## Glycine max LOC100500019, 4-hydroxy-4-methyl-2-oxoglutarate aldolase

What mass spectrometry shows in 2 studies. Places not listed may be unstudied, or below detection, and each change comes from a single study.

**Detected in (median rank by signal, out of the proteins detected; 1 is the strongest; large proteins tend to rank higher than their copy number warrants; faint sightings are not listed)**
  alternative protein food: #580 of 4300 (1 study)
  miso (microbial community with Glycine max): #460 of 1200 (1 study)
  tofu: #650 of 1300 (1 study)